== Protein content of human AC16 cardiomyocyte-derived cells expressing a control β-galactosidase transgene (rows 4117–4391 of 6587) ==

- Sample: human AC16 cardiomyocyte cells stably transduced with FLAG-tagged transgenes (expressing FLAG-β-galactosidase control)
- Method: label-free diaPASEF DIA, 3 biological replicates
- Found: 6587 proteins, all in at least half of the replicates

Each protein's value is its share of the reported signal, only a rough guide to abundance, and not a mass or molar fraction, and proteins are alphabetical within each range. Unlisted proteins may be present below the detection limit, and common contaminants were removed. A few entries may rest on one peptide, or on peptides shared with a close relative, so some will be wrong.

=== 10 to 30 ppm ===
ACOX3; ACTC1; ADA; AGPAT3; ALG8; ANAPC5; ANKRD54; ARIH2; ARL15; ASL; ASMTL; ATPAF2; ATR; ATRX; AUH; BARD1; BAZ1A; BCAS3; BET1L; BLOC1S5; BMP2K; BRAP.
BRCC3; C9orf40; CAMLG; CCNC; CCNDBP1; CDK2AP1; CDK8; CEP41; CFAP36; CHAF1A; CHCHD1; CHD1L; CHM; CHML; CHUK; CIAO2A; CLSPN; CMBL; CMSS1; CNNM3; COG1; COG6.
COMMD1; COPRS; COQ5; COQ8A; COQ9; CRIP2; CRLF3; CRYZL1; CTU2; CWC25; CXXC1; D2HGDH; DCAF1; DDX28; DIS3L2; DMAC1; DOCK5; DOLPP1; DPH1; DUS3L; DVL3; DYRK1A.
EHBP1; EHMT1; EHMT2; EI24; EIF4ENIF1; EIPR1; ELL; ELP6; EP400; ERCC3; ERCC6; EZH2; FAM120B; FAM133B; FAM177A1; FAM76B; FARP1; FBXO4; FBXW11; FLAD1; FLCN; FNBP4.
FNTB; FOCAD; GABPB1; GAR1; GCC2; GEMIN2; GGT7; GJA1; GLT8D1; GNB2; GNPAT; GPAT4; GPC1; GPSM1; GRPEL2; GTF2E2; GTF2H4; HAUS2; HECTD3; HLA-H; HPS6; INTS10.
INTS7; ITGA6; ITGA7; KATNA1; KCMF1; KCT2; KIF20B; KIRREL1; KLF16; LAMTOR2; LIN9; LMBRD2; LRCH3; LYPLAL1; MAD2L1BP; MAU2; MCM10; MED13; MED6; MEF2D; MICAL3; MICU2.
MLH1; MOCS2; MRPL2; MRPL51; MSTO1; MTCL1; MZT2B; NAV1; NCOR1; NDUFB1; NF1; NGLY1; NOL7; NR2C2; NSD2; NSMCE2; NT5E; NUB1; NUDT9; NUMBL; OARD1; ODR4.
OSBPL3; OTUD4; OVCA2; PANK2; PBX1; PCBD1; PCCA; PCF11; PEX3; PHLDB2; PIEZO1; PIGG; PIGO; PIP4K2B; PKN1; PLXNA1; PM20D2; POGLUT2; POLE; POLR1F; POLR2D; POLR3A.
POLRMT; POM121C; POMK; PPP4R3B; PSRC1; PTGFRN; PXK; RAB4A; RAD1; RAD51C; RARS2; RASAL2; RBBP6; RBM6; RCL1; RFX1; RIMOC1; RING1; RIOK1; RIOX2; RIPK2; RMND1.
RNF121; RPTOR; RPUSD2; RRS1; RXRB; SACS; SBF1; SCFD2; SCRN3; SDE2; SEC61A2; SELENOO; SFT2D3; SH3PXD2B; SHPRH; SKA2; SLC35A3; SLC37A4; SLC41A3; SLU7; SMC5; SMC6.
SMG1; SNIP1; SNX18; SNX30; SRC; SRFBP1; SRXN1; SSNA1; SUFU; SUN1; SYDE1; TAF6; TAMM41; TBC1D5; TERF2; THUMPD3; TIPIN; TLK2; TM7SF2; TMEM128; TMEM138; TMEM209.
TNRC6B; TOR2A; TRIM16; TRIM26; TTF2; TTI2; TTL; UBAC1; UBAC2; UBE2J1; UBE2L6; UBL7; UCKL1; URI1; USE1; UTP25; UXT; VIPAS39; VPS50; WDR37; WDR54; XXYLT1.
YEATS2; ZBTB8OS; ZFC3H1; ZFP91; ZFPL1; ZFYVE1; ZMYM3; ZMYND8; ZNF512; ZNF768; ZNHIT2.